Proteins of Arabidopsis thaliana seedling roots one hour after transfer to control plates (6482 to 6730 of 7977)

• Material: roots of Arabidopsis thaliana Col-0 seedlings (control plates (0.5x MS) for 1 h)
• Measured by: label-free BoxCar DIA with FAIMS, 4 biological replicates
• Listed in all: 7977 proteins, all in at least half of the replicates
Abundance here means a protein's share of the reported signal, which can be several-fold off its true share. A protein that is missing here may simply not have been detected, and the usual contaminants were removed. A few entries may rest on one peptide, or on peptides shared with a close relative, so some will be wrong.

| rank | gene or accession | protein name | share (ppm) | detected in |
| --- | --- | --- | --- | --- |
| 6482 | SMC2-1 | Structural maintenance of chromosomes protein 2-1 | 8.5 | 4/4 |
| 6483 | CPK29 | Calcium-dependent protein kinase 29 | 8.5 | 4/4 |
| 6484 | GTE4 | Transcription factor GTE4 | 8.5 | 4/4 |
| 6485 | At1g76360 | Protein kinase superfamily protein | 8.5 | 4/4 |
| 6486 | LAC17 | Laccase-17 | 8.5 | 3/4 |
| 6487 | ATP6-2 | ATP synthase subunit a-2 | 8.5 | 4/4 |
| 6488 | IQD14 | Protein IQ-DOMAIN 14 | 8.4 | 4/4 |
| 6489 | At2g43945 | Cysteine sulfinate desulfinase/cysteine desulfurase and related enzymes | 8.4 | 4/4 |
| 6490 | LFNR1 | Ferredoxin--NADP reductase, leaf isozyme 1, chloroplastic | 8.4 | 4/4 |
| 6491 | At3g14220 | GDSL esterase/lipase At3g14220 | 8.4 | 4/4 |
| 6492 | RH48 | Probable DEAD-box ATP-dependent RNA helicase 48 | 8.4 | 3/4 |
| 6493 | ABIL1 | Protein ABIL1 | 8.4 | 4/4 |
| 6494 | SKIP4 | F-box/kelch-repeat protein SKIP4 | 8.4 | 4/4 |
| 6495 | AT3G01710 | TPX2 (targeting protein for Xklp2) protein family | 8.4 | 4/4 |
| 6496 | AT1G04200 | dyggve-melchior-clausen syndrome protein | 8.4 | 4/4 |
| 6497 | UBN1 | Ubinuclein-1 | 8.4 | 4/4 |
| 6498 | FPP4 | Filament-like plant protein 4 | 8.4 | 4/4 |
| 6499 | FAP3 | Fatty-acid-binding protein 3, chloroplastic | 8.4 | 4/4 |
| 6500 | AT3G13224 | RNA-binding (RRM/RBD/RNP motifs) family protein | 8.4 | 4/4 |
| 6501 | At3g06270 | Probable protein phosphatase 2C 35 | 8.4 | 4/4 |
| 6502 | AT5G50700 | hydroxysteroid dehydrogenase 1 | 8.3 | 2/4 |
| 6503 | RLP54 | Receptor-like protein 54 | 8.3 | 4/4 |
| 6504 | AT1G56050.1 | GTP-binding protein-like protein | 8.3 | 4/4 |
| 6505 | TED6 | Protein TRACHEARY ELEMENT DIFFERENTIATION-RELATED 6 | 8.3 | 3/4 |
| 6506 | At5g53540 | P-loop containing nucleoside triphosphate hydrolases superfamily protein | 8.3 | 4/4 |
| 6507 | PAP7 | Purple acid phosphatase 7 | 8.3 | 4/4 |
| 6508 | EIF4B1 | Eukaryotic translation initiation factor 4B1 | 8.3 | 4/4 |
| 6509 | MCTP5 | Multiple C2 domain and transmembrane region protein 5 | 8.3 | 4/4 |
| 6510 | MAX2 | F-box protein MAX2 | 8.3 | 4/4 |
| 6511 | At5g55860 | WEB family protein At5g55860 | 8.3 | 4/4 |
| 6512 | MED8 | Mediator of RNA polymerase II transcription subunit 8 | 8.3 | 4/4 |
| 6513 | RLPH2 | Tyrosine-protein phosphatase RLPH2 | 8.3 | 4/4 |
| 6514 | P4H3 | Probable prolyl 4-hydroxylase 3 | 8.3 | 4/4 |
| 6515 | GSTU6 | Glutathione S-transferase U6 | 8.3 | 4/4 |
| 6516 | LSH5 | Protein LIGHT-DEPENDENT SHORT HYPOCOTYLS 5 | 8.3 | 4/4 |
| 6517 | TCP14 | Transcription factor TCP14 | 8.2 | 4/4 |
| 6518 | At4g35335 | CMP-sialic acid transporter 4 | 8.2 | 4/4 |
| 6519 | PMIR1 | Protein PLASTID MOVEMENT IMPAIRED 1-RELATED 1 | 8.2 | 4/4 |
| 6520 | At5g07900 | Mitochondrial transcription termination factor family protein | 8.2 | 4/4 |
| 6521 | At3g13990 | dentin sialophosphoprotein%2C putative (DUF1296) | 8.2 | 4/4 |
| 6522 | At2g43200 | Probable methyltransferase PMT19 | 8.2 | 4/4 |
| 6523 | CYP86A8 | Cytochrome P450 86A8 | 8.2 | 4/4 |
| 6524 | FIS1B | Mitochondrial fission 1 protein B | 8.2 | 3/4 |
| 6525 | SAT1 | Serine acetyltransferase 1, chloroplastic | 8.2 | 4/4 |
| 6526 | GRF11 | 14-3-3-like protein GF14 omicron | 8.1 | 4/4 |
| 6527 | AT4G01290 | chorismate synthase | 8.1 | 4/4 |
| 6528 | LSG1-1 | GTPase LSG1-1 | 8.1 | 4/4 |
| 6529 | At1g66180 | Eukaryotic aspartyl protease family protein | 8.1 | 4/4 |
| 6530 | At1g51860 | Probable LRR receptor-like serine/threonine-protein kinase At1g51860 | 8.1 | 4/4 |
| 6531 | CDS4/CDS5 | Phosphatidate cytidylyltransferase 4, chloroplastic | 8.1 | 4/4 |
| 6532 | AAA1 | Katanin p60 ATPase-containing subunit A1 | 8.1 | 4/4 |
| 6533 | SK2 | Shikimate kinase 2, chloroplastic | 8.1 | 4/4 |
| 6534 | TBL35 | Protein trichome birefringence-like 35 | 8.1 | 4/4 |
| 6535 | AT3G11560 | LETM1-like protein | 8.1 | 4/4 |
| 6536 | ETFQO | Electron transfer flavoprotein-ubiquinone oxidoreductase, mitochondrial | 8.1 | 4/4 |
| 6537 | SAC8 | Phosphoinositide phosphatase SAC8 | 8.1 | 4/4 |
| 6538 | MIOX2 | Inositol oxygenase 2 | 8.1 | 4/4 |
| 6539 | At5g49945 | Uncharacterized protein At5g49945 | 8.1 | 2/4 |
| 6540 | SCPL2 | Serine carboxypeptidase-like 2 | 8.1 | 4/4 |
| 6541 | AT2G01460 | P-loop containing nucleoside triphosphate hydrolases superfamily protein | 8.1 | 4/4 |
| 6542 | At1g12200 | Flavin-containing monooxygenase FMO GS-OX-like 2 | 8.1 | 4/4 |
| 6543 | PPD6 | PsbP domain-containing protein 6, chloroplastic | 8 | 3/4 |
| 6544 | TCP8 | Transcription factor TCP8 | 8 | 4/4 |
| 6545 | At3g47670 | Plant invertase/pectin methylesterase inhibitor superfamily protein | 8 | 3/4 |
| 6546 | At2g45260 | myosin-4 protein (DUF641) | 8 | 3/4 |
| 6547 | At4g28400 | Probable protein phosphatase 2C 58 | 8 | 3/4 |
| 6548 | VTE1 | Tocopherol cyclase, chloroplastic | 8 | 4/4 |
| 6549 | SHM5 | Serine hydroxymethyltransferase 5 | 8 | 4/4 |
| 6550 | ATG18G | Autophagy-related protein 18g | 8 | 4/4 |
| 6551 | WAKL17 | Wall-associated receptor kinase-like 17 | 8 | 4/4 |
| 6552 | At4g16233 | GDSL-like lipase/acylhydrolase superfamily protein | 8 | 4/4 |
| 6553 | AT3G19870 | AP-5 complex subunit beta-like protein | 8 | 4/4 |
| 6554 | PGR3 | Pentatricopeptide repeat-containing protein At4g31850, chloroplastic | 8 | 2/4 |
| 6555 | PGR5 | Protein PROTON GRADIENT REGULATION 5, chloroplastic | 8 | 4/4 |
| 6556 | AT4G23730 | Galactose mutarotase-like superfamily protein | 8 | 4/4 |
| 6557 | AT1G11940 | Core-2/I-branching beta-1%2C6-N-acetylglucosaminyltransferase family protein | 8 | 3/4 |
| 6558 | LAC1 | Laccase-1 | 8 | 4/4 |
| 6559 | LHCA1 | Chlorophyll a-b binding protein 6, chloroplastic | 8 | 2/4 |
| 6560 | XI-1 | Myosin-5 | 8 | 4/4 |
| 6561 | At5g18850 | Low-density receptor-like protein | 7.9 | 4/4 |
| 6562 | XRN2 | 5'-3' exoribonuclease 2 | 7.9 | 3/4 |
| 6563 | At5g35170 | Adenylate kinase 5, chloroplastic | 7.9 | 4/4 |
| 6564 | NCER2 | Neutral ceramidase 2 | 7.9 | 4/4 |
| 6565 | XI-F | Myosin-12 | 7.9 | 4/4 |
| 6566 | At3g62370 | heme binding protein | 7.9 | 4/4 |
| 6567 | CYP71B13 | Cytochrome P450 71B13 | 7.9 | 4/4 |
| 6568 | At1g68650 | GDT1-like protein 5 | 7.9 | 4/4 |
| 6569 | At4g09760 | Probable choline kinase 3 | 7.9 | 3/4 |
| 6570 | At1g67325 | RanBP2-type zinc finger protein At1g67325 | 7.9 | 3/4 |
| 6571 | AE7 | Protein AE7 | 7.8 | 4/4 |
| 6572 | VPS60-2 | Vacuolar protein sorting-associated protein 60.2 | 7.8 | 4/4 |
| 6573 | AT3G18370.1 | C2 domain-containing protein | 7.8 | 4/4 |
| 6574 | AT5G57950 | 26S proteasome regulatory subunit | 7.8 | 4/4 |
| 6575 | MCA1 | Protein MID1-COMPLEMENTING ACTIVITY 1 | 7.8 | 4/4 |
| 6576 | GOLS4 | Galactinol synthase 4 | 7.8 | 4/4 |
| 6577 | PRAF1 | PH, RCC1 and FYVE domains-containing protein 1 | 7.8 | 4/4 |
| 6578 | U2AF35A | Splicing factor U2af small subunit A | 7.8 | 4/4 |
| 6579 | CHS | Chalcone synthase | 7.8 | 4/4 |
| 6580 | At2g44380 | Cysteine/Histidine-rich C1 domain family protein | 7.8 | 3/4 |
| 6581 | APUM1 | Pumilio homolog 1 | 7.8 | 4/4 |
| 6582 | HTD1 | Protein HEAT STRESS TOLERANT DWD 1 | 7.8 | 4/4 |
| 6583 | AT3G30841 | Cofactor-independent phosphoglycerate mutase | 7.8 | 4/4 |
| 6584 | MED10B | Mediator of RNA polymerase II transcription subunit 10b | 7.8 | 4/4 |
| 6585 | At1g09310 | plant/protein (Protein of unknown function%2C DUF538) | 7.8 | 4/4 |
| 6586 | NRPB9B | DNA-directed RNA polymerases II, IV and V subunit 9B | 7.8 | 4/4 |
| 6587 | IRX9H | Probable beta-1,4-xylosyltransferase IRX9H | 7.7 | 4/4 |
| 6588 | FTSH1 | ATP-dependent zinc metalloprotease FTSH 1, chloroplastic | 7.7 | 4/4 |
| 6589 | At3g16560 | Probable protein phosphatase 2C 40 | 7.7 | 3/4 |
| 6590 | At3g20040 | Hexokinase-4 | 7.7 | 4/4 |
| 6591 | AL1 | PHD finger protein ALFIN-LIKE 1 | 7.7 | 3/4 |
| 6592 | TPS12 | (Z)-gamma-bisabolene synthase 1 | 7.7 | 4/4 |
| 6593 | HEMA1 | Glutamyl-tRNA reductase 1, chloroplastic | 7.7 | 2/4 |
| 6594 | B'ZETA | Serine/threonine protein phosphatase 2A 59 kDa regulatory subunit B' zeta isoform | 7.7 | 4/4 |
| 6595 | At2g32450 | Uncharacterized TPR repeat-containing protein At2g32450 | 7.7 | 4/4 |
| 6596 | AT1G73930 | polarity axis stabilization protein | 7.7 | 4/4 |
| 6597 | UGT80B1 | Sterol 3-beta-glucosyltransferase UGT80B1 | 7.7 | 3/4 |
| 6598 | At5g48770 | Disease resistance protein (TIR-NBS-LRR class) family | 7.7 | 3/4 |
| 6599 | At5g18500 | Probable receptor-like protein kinase At5g18500 | 7.7 | 4/4 |
| 6600 | GLUTRBP | Glutamyl-tRNA reductase-binding protein, chloroplastic | 7.7 | 4/4 |
| 6601 | At1g62010 | Mitochondrial transcription termination factor family protein | 7.7 | 3/4 |
| 6602 | At1g12760 | E3 ubiquitin-protein ligase At1g12760 | 7.7 | 4/4 |
| 6603 | At1g48950 | C3HC zinc finger-like protein | 7.7 | 4/4 |
| 6604 | CuAOalpha3 | Amine oxidase [copper-containing] alpha 3, peroxisomal | 7.7 | 4/4 |
| 6605 | TBR | Protein trichome birefringence | 7.7 | 4/4 |
| 6606 | At3g20380 | TRAF-like family protein | 7.7 | 4/4 |
| 6607 | ASG2 | Protein ALTERED SEED GERMINATION 2 | 7.6 | 4/4 |
| 6608 | AT1G53050 | Protein kinase superfamily protein | 7.6 | 4/4 |
| 6609 | At2g41020 | WW domain-containing protein | 7.6 | 4/4 |
| 6610 | CCR4-6 | Carbon catabolite repressor protein 4 homolog 6 | 7.6 | 4/4 |
| 6611 | At5g64430 | Octicosapeptide/Phox/Bem1p family protein | 7.6 | 4/4 |
| 6612 | At5g64690 | neurofilament triplet H protein-like protein | 7.6 | 3/4 |
| 6613 | PERK8 | Proline-rich receptor-like protein kinase PERK8 | 7.6 | 2/4 |
| 6614 | CHR10 | Probable helicase CHR10 | 7.6 | 3/4 |
| 6615 | SKI2 | DExH-box ATP-dependent RNA helicase DExH11 | 7.6 | 4/4 |
| 6616 | AT3G07140 | GPI transamidase component Gpi16 subunit family protein | 7.6 | 3/4 |
| 6617 | TGD5 | Protein TRIGALACTOSYLDIACYLGLYCEROL 5, chloroplastic | 7.6 | 2/4 |
| 6618 | OL2 | Oleosin 20.3 kDa | 7.6 | 3/4 |
| 6619 | LSG1-2 | GTPase LSG1-2 | 7.6 | 3/4 |
| 6620 | AT2G36480 | pre-mRNA cleavage complex 2 Pcf11-like protein | 7.5 | 4/4 |
| 6621 | YSL6 | Probable metal-nicotianamine transporter YSL6 | 7.5 | 4/4 |
| 6622 | FAS4 | ATP-dependent RNA helicase DEAH13 | 7.5 | 4/4 |
| 6623 | ASN1 | Asparagine synthetase [glutamine-hydrolyzing] 1 | 7.5 | 4/4 |
| 6624 | AT1G04530.1 | Tetratricopeptide repeat (TPR)-like superfamily protein | 7.5 | 3/4 |
| 6625 | CSI3 | Protein CELLULOSE SYNTHASE INTERACTIVE 3 | 7.5 | 3/4 |
| 6626 | At2g25520 | Probable sugar phosphate/phosphate translocator At2g25520 | 7.5 | 4/4 |
| 6627 | BAHD1 | BAHD acyltransferase At5g47980 | 7.5 | 4/4 |
| 6628 | JMJ24 | E3 ubiquitin-protein ligase JMJ24 | 7.5 | 4/4 |
| 6629 | At1g20430 | Uncharacterized protein | 7.5 | 4/4 |
| 6630 | AT3G04020 | DUF2470 domain-containing protein | 7.5 | 4/4 |
| 6631 | RPP8L3/RPP8L4 | Disease resistance RPP8-like protein 3 | 7.5 | 4/4 |
| 6632 | TOUSLED | Serine/threonine-protein kinase TOUSLED | 7.5 | 3/4 |
| 6633 | PH1 | Pleckstrin homology domain-containing protein 1 | 7.5 | 4/4 |
| 6634 | AT5G44290 | Protein kinase superfamily protein | 7.4 | 4/4 |
| 6635 | At5g12270 | 2-oxoglutarate (2OG) and Fe(II)-dependent oxygenase superfamily protein | 7.4 | 4/4 |
| 6636 | At3g05130 | paramyosin-like protein | 7.4 | 4/4 |
| 6637 | CXE20 | Carboxylesterase 20 | 7.4 | 3/4 |
| 6638 | SKIP30 | F-box/kelch-repeat protein SKIP30 | 7.4 | 4/4 |
| 6639 | AAE15 | Long-chain-fatty-acid--[acyl-carrier-protein] ligase AEE15, chloroplastic | 7.4 | 4/4 |
| 6640 | RALFL34 | Protein RALF-like 34 | 7.4 | 3/4 |
| 6641 | At1g52820 | 2-oxoglutarate (2OG) and Fe(II)-dependent oxygenase superfamily protein | 7.4 | 4/4 |
| 6642 | At5g04070 | NAD(P)-binding Rossmann-fold superfamily protein | 7.4 | 4/4 |
| 6643 | VIP5 | Protein RTF1 homolog | 7.4 | 4/4 |
| 6644 | At5g01610 | Uncharacterized protein At5g01610 | 7.4 | 4/4 |
| 6645 | NRPD4 | DNA-directed RNA polymerases IV and V subunit 4 | 7.4 | 4/4 |
| 6646 | PSAG | Photosystem I reaction center subunit V, chloroplastic | 7.4 | 3/4 |
| 6647 | AT4G13730 | Ypt/Rab-GAP domain of gyp1p superfamily protein | 7.4 | 4/4 |
| 6648 | VQ31 | VQ motif-containing protein 31 | 7.4 | 3/4 |
| 6649 | XLG3 | Extra-large guanine nucleotide-binding protein 3 | 7.4 | 4/4 |
| 6650 | At1g11390 | Protein kinase superfamily protein | 7.4 | 4/4 |
| 6651 | RPL39B | Large ribosomal subunit protein eL39y | 7.4 | 4/4 |
| 6652 | FEN1 | Flap endonuclease 1 | 7.3 | 4/4 |
| 6653 | PVA43 | Vesicle-associated protein 4-3 | 7.3 | 3/4 |
| 6654 | rps5 | Small ribosomal subunit protein uS5c | 7.3 | 4/4 |
| 6655 | MICU | Calcium uptake protein, mitochondrial | 7.3 | 3/4 |
| 6656 | PAP22 | Purple acid phosphatase 22 | 7.3 | 2/4 |
| 6657 | CYP38 | Peptidyl-prolyl cis-trans isomerase CYP38, chloroplastic | 7.3 | 3/4 |
| 6658 | AT4G28706 | pfkB-like carbohydrate kinase family protein | 7.3 | 4/4 |
| 6659 | GLCAT14A | Beta-glucuronosyltransferase GlcAT14A | 7.3 | 4/4 |
| 6660 | At5g09995 | transmembrane protein | 7.3 | 3/4 |
| 6661 | At4g34290 | SWIB/MDM2 domain superfamily protein | 7.3 | 2/4 |
| 6662 | MAP1B | Methionine aminopeptidase 1B, chloroplastic | 7.3 | 4/4 |
| 6663 | XRCC1 | DNA-repair protein XRCC1 | 7.2 | 3/4 |
| 6664 | MGP4 | UDP-D-xylose:L-fucose alpha-1,3-D-xylosyltransferase MGP4 | 7.2 | 4/4 |
| 6665 | AT4G01590 | DNA-directed RNA polymerase III subunit | 7.2 | 4/4 |
| 6666 | MCM6 | DNA replication licensing factor MCM6 | 7.2 | 4/4 |
| 6667 | PRMT13 | Probable histone-arginine methyltransferase 1.3 | 7.2 | 4/4 |
| 6668 | At5g20550 | 2-oxoglutarate (2OG) and Fe(II)-dependent oxygenase superfamily protein | 7.2 | 3/4 |
| 6669 | ITN1 | Ankyrin repeat-containing protein ITN1 | 7.2 | 4/4 |
| 6670 | NDT1 | Nicotinamide adenine dinucleotide transporter 1, chloroplastic | 7.2 | 3/4 |
| 6671 | AT3G24530 | AAA-type ATPase family protein / ankyrin repeat family protein | 7.2 | 4/4 |
| 6672 | AT3G47910 | Ubiquitin carboxyl-terminal hydrolase-related protein | 7.2 | 4/4 |
| 6673 | AT2G34310 | Uncharacterized protein | 7.2 | 4/4 |
| 6674 | AT1G33600 | Leucine-rich repeat (LRR) family protein | 7.2 | 3/4 |
| 6675 | At3g49725 | GTP-binding protein At3g49725, chloroplastic | 7.2 | 4/4 |
| 6676 | At5g16180 | Chloroplastic group IIA intron splicing facilitator CRS1, chloroplastic | 7.2 | 4/4 |
| 6677 | GOT1 | Vesicle transport protein GOT1 | 7.2 | 4/4 |
| 6678 | OTU5 | OVARIAN TUMOR DOMAIN-containing deubiquitinating enzyme 5 | 7.2 | 4/4 |
| 6679 | UEV1C | Ubiquitin-conjugating enzyme E2 variant 1C | 7.2 | 4/4 |
| 6680 | NRPC2 | DNA-directed RNA polymerase III subunit 2 | 7.2 | 2/4 |
| 6681 | ATR3 | NADPH-dependent diflavin oxidoreductase 1 | 7.1 | 4/4 |
| 6682 | CXIP4 | CAX-interacting protein 4 | 7.1 | 3/4 |
| 6683 | MORF1 | Multiple organellar RNA editing factor 1, mitochondrial | 7.1 | 4/4 |
| 6684 | PEX11D | Peroxisomal membrane protein 11D | 7.1 | 4/4 |
| 6685 | TCP21 | Transcription factor TCP21 | 7.1 | 3/4 |
| 6686 | AT5G51180 | alpha/beta-Hydrolases superfamily protein | 7.1 | 4/4 |
| 6687 | At5g62650 | Tic22-like family protein | 7.1 | 4/4 |
| 6688 | At1g16930 | F-box/FBD/LRR-repeat protein At1g16930 | 7.1 | 4/4 |
| 6689 | At5g51880 | 2-oxoglutarate (2OG) and Fe(II)-dependent oxygenase superfamily protein | 7.1 | 3/4 |
| 6690 | PUP18 | Probable purine permease 18 | 7.1 | 4/4 |
| 6691 | NPG1 | Protein NPG1 | 7.1 | 4/4 |
| 6692 | At4g23530 | ROH1%2C putative (DUF793) | 7.1 | 3/4 |
| 6693 | CENH3 | Histone H3-like centromeric protein CENH3 | 7.1 | 3/4 |
| 6694 | CSLD2 | Cellulose synthase-like protein D2 | 7.1 | 3/4 |
| 6695 | AT5G55060 | Rab3 GTPase-activating protein catalytic subunit | 7.1 | 4/4 |
| 6696 | At5g46580 | Pentatricopeptide repeat-containing protein At5g46580, chloroplastic | 7.1 | 3/4 |
| 6697 | AT4G31115 | DUF1997 family protein%2C putative (DUF1997) | 7 | 4/4 |
| 6698 | EXO84C | Exocyst complex component EXO84C | 7 | 4/4 |
| 6699 | At1g21670 | DPP6 amino-terminal domain protein | 7 | 4/4 |
| 6700 | At3g53390 | Transducin/WD40 repeat-like superfamily protein | 7 | 4/4 |
| 6701 | DMT1 | DNA (cytosine-5)-methyltransferase 1 | 7 | 4/4 |
| 6702 | BHLH13 | Transcription factor bHLH13 | 7 | 4/4 |
| 6703 | RNS3 | Ribonuclease 3 | 7 | 4/4 |
| 6704 | PCMP-E44 | Pentatricopeptide repeat-containing protein At2g36730 | 7 | 4/4 |
| 6705 | At1g27100 | Actin cross-linking protein | 7 | 4/4 |
| 6706 | At4g05090 | Putative 3'(2'),5'-bisphosphate nucleotidase, mitochondrial | 7 | 4/4 |
| 6707 | PLL5/PLL4 | Probable protein phosphatase 2C 4 | 7 | 4/4 |
| 6708 | TTL1 | TPR repeat-containing thioredoxin TTL1 | 7 | 4/4 |
| 6709 | CNGC1 | Cyclic nucleotide-gated ion channel 1 | 7 | 4/4 |
| 6710 | GTE10 | Transcription factor GTE10 | 7 | 3/4 |
| 6711 | At2g41900 | Zinc finger CCCH domain-containing protein 30 | 7 | 4/4 |
| 6712 | APUM23 | Pumilio homolog 23 | 6.9 | 3/4 |
| 6713 | At4g17910 | Uncharacterized protein At4g17910 | 6.9 | 4/4 |
| 6714 | PCMP-E105 | Pentatricopeptide repeat-containing protein At5g08305 | 6.9 | 3/4 |
| 6715 | At5g53800 | nucleic acid-binding protein | 6.9 | 2/4 |
| 6716 | At5g56450 | Probable ADP,ATP carrier protein At5g56450 | 6.9 | 4/4 |
| 6717 | At4g11060 | Single-stranded DNA-binding protein, mitochondrial | 6.9 | 3/4 |
| 6718 | MSI5 | WD-40 repeat-containing protein MSI5 | 6.9 | 3/4 |
| 6719 | LYK5 | Protein LYK5 | 6.9 | 4/4 |
| 6720 | DHAPRD | Glycerol-3-phosphate dehydrogenase [NAD(+)] 1, chloroplastic | 6.9 | 4/4 |
| 6721 | ALKBH1A | DNA N(6)-methyladenine demethylase ALKBH1A | 6.9 | 3/4 |
| 6722 | At1g52780 | PII%2C uridylyltransferase (DUF2921) | 6.9 | 4/4 |
| 6723 | ARPC4 | Actin-related protein 2/3 complex subunit 4 | 6.9 | 4/4 |
| 6724 | XI-I | Myosin-15 | 6.9 | 4/4 |
| 6725 | At5g54855 | Pollen Ole e 1 allergen and extensin family protein | 6.8 | 4/4 |
| 6726 | At4g39955 | alpha/beta-Hydrolases superfamily protein | 6.8 | 3/4 |
| 6727 | PRA1B3 | PRA1 family protein B3 | 6.8 | 4/4 |
| 6728 | At3g05160/At3g05165 | Sugar transporter ERD6-like 10 | 6.8 | 4/4 |
| 6729 | At3g11320/At5g05820 | Probable sugar phosphate/phosphate translocator At3g11320 | 6.8 | 4/4 |
| 6730 | SIA1 | Sialyltransferase-like protein 1 | 6.8 | 4/4 |